## Pseudomonas putida Fe/S biogenesis protein NfuA (nfuA) [Q88KB2]

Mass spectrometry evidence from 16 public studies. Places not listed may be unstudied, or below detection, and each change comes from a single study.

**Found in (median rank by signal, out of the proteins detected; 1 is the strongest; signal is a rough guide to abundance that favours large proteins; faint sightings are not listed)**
- cultured cells; #920 of 2000 (16 studies, middle half 750 to 1000)

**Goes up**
- isoprenol vs no isoprenol — Pseudomonas putida KT2440 strain HGL0496 cultured in M9 glucose medium — 1.6x (n=3)
- isoprenol vs no isoprenol — Pseudomonas putida KT2440 strain HGL0500 cultured in M9 glucose medium — 1.6x (n=3)
- isoprenol vs no isoprenol — Pseudomonas putida KT2440 strain HGL0638 cultured in M9 glucose medium — 1.5x (n=3)
- isoprenol vs no isoprenol — Pseudomonas putida KT2440 strain HGL0640 cultured in M9 glucose medium — 1.7x (n=3)

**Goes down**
- CRISPRi PP_0368+PP_0528+PP_0812 vs control strain — Pseudomonas putida KT2440 CRISPRi strains engineered for isoprenol production — 2.6x (n=3)
- CRISPRi PP_0751+PP_4191 vs control strain — Pseudomonas putida KT2440 CRISPRi strains engineered for isoprenol production — 1.9x (n=3)
- CRISPRi PP_0814+PP_0815+PP_1506 vs control strain — Pseudomonas putida KT2440 CRISPRi strains engineered for isoprenol production — 1.8x (n=3)